Olah S-acyl fatty acid synthase thioesterase, medium chain in Mus musculus

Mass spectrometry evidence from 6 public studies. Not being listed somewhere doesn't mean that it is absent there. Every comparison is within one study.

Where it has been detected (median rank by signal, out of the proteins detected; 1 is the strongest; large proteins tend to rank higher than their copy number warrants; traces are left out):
* MII oocytes [#2700 of 5200 (2 studies, 2600 to 2800)]
* full-grown oocytes [#2400 of 4200 (1 study)]
* late 2-cell embryo [#2700 of 5200 (2 studies, 2500 to 2900)]
* late 1-cell embryo [#2700 of 5200 (2 studies, 2600 to 2900)]
* mini-oocytes [#3000 of 6000 (1 study)]
* paw skin [#3300 of 6900 (2 studies, 2700 to 3900)]

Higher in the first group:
* postnatal day 15 vs day 10 [oocytes isolated from mouse ovaries]: 3.7-fold (n=6)